== CAT1 Catalase-1, Arabidopsis thaliana ==

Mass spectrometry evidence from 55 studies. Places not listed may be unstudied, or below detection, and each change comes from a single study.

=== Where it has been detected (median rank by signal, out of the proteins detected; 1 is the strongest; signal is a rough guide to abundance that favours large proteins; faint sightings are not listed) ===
• seedling (Arabidopsis thaliana with Actinacidiphila cocklensis) | #120 of 2400 (1 study)
• seedling (Arabidopsis thaliana with Actinacidiphila bryophytorum) | #130 of 2400 (1 study)
• seed | #290 of 1400 (3 studies, 210 to 350)
• mature pollen | #600 of 3700 (1 study)
• cell suspension culture | #810 of 4800 (1 study)
• dry seed | #780 of 2800 (1 study)
• seedling | #1400 of 3900 (18 studies, middle half 1100 to 1700)
• cultured cells | #1400 of 3500 (3 studies, 690 to 2700)
• whole plant | #1700 of 4600 (5 studies, 1400 to 1800)
• embryo | #1100 of 1900 (1 study)
• leaf | #1600 of 3000 (7 studies, 1100 to 2000)
• shoot | #2000 of 4400 (5 studies, 510 to 3700)
• root | #2700 of 6600 (5 studies, 1700 to 4400)
• rosette | #2100 of 3800 (3 studies, 1300 to 2800)

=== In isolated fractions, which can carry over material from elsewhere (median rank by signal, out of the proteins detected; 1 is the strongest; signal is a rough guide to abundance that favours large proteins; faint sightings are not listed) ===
• pollen, mitochondria | #170 of 880 (1 study)
• seed, polysomes | #460 of 5300 (1 study)
• seed, monosomes | #500 of 6300 (1 study)
• leaf, ammonium sulfate fraction | #350 of 1300 (1 study)
• cell suspension culture, soluble fraction | #830 of 6000 (1 study)
• inflorescence, nuclei-enriched extract | #620 of 3200 (1 study)
• hypocotyl, cytosol | #650 of 2900 (1 study)

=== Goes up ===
• 10 mM KNO3 vs 1 mM KNO3, in Col-0 wild type [roots of 11-day-old Arabidopsis thaliana seedlings]: 1.9-fold (n=4)
• 10 mM KNO3 vs 1 mM KNO3, in anac mutant [roots of 11-day-old Arabidopsis thaliana seedlings]: 2.3-fold (n=3)
• Cvi-0 vs Col-0, imbibed seeds, monosomal fraction [seeds of Arabidopsis thaliana accession Cvi-0 vs seeds of Arabidopsis thaliana accession Col-0]: 3.9-fold (n=3)
• Cvi-0 vs Col-0, imbibed seeds, polysomal fraction [seeds of Arabidopsis thaliana accession Cvi-0 vs seeds of Arabidopsis thaliana accession Col-0]: 2.1-fold (n=3)
• light-grown vs dark-grown [Arabidopsis thaliana cell suspension cultures]: 1.8-fold (n=4)
• carbon starvation vs control with carbon [Arabidopsis thaliana Col-0 plants]: 2.1-fold (n=4)
• carbon starvation vs control with carbon, in atg5 knockout [Arabidopsis thaliana plants]: 2.4-fold (n=4)
• nitrogen starvation vs control with nitrogen, in atg5 knockout [Arabidopsis thaliana plants]: 1.7-fold (n=4)
• carbon starvation vs control with carbon, in atg7 knockout [Arabidopsis thaliana plants]: 3-fold (n=4); this study has 2 more such comparisons

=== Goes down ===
• YFP-AFP2 overexpression vs Col-0 wild type [dry seeds of Arabidopsis thaliana]: 2.1-fold (n=3)
• 48 h vs 26 h after imbibition [seeds of Arabidopsis thaliana Col-0]: 2-fold (n=3)
• imbibed (48 h) vs freshly harvested seeds, polysomal fraction [seeds of Arabidopsis thaliana accession Col-0]: 5.5-fold (n=3)
• 72 h white light vs 0 h (etiolated) [whole seedlings of Arabidopsis thaliana Col-0 grown 3 days in the dark]: 1.6-fold (n=3)
• 96 h white light vs 0 h (etiolated) [whole seedlings of Arabidopsis thaliana Col-0 grown 3 days in the dark]: 1.5-fold (n=3)

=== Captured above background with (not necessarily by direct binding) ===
• IMTACT affinity-purified vs crude mitochondrial fraction, flower buds [mitochondria from flower buds of Arabidopsis thaliana expressing the IMTACT construct]: 1.5-fold (n=4)
• K48-linked tetraubiquitin pull-down vs monoubiquitin [pull-downs from leaves of four-week-old Arabidopsis thaliana plants 24 h after inoculation with Pseudomonas syringae pv. maculicola ES4326]: 5.1-fold (n=3)
• M1-linked tetraubiquitin pull-down vs monoubiquitin [pull-downs from leaves of four-week-old Arabidopsis thaliana plants 24 h after inoculation with Pseudomonas syringae pv. maculicola ES4326]: 8.2-fold (n=3)
• K48-linked tetraubiquitin pull-down vs monoubiquitin [pull-downs from leaves of four-week-old Arabidopsis thaliana plants 24 h after spraying with 0.5 mM salicylic acid]: 6.7-fold (n=3)
• M1-linked tetraubiquitin pull-down vs monoubiquitin [pull-downs from leaves of four-week-old Arabidopsis thaliana plants 24 h after spraying with 0.5 mM salicylic acid]: 11-fold (n=3)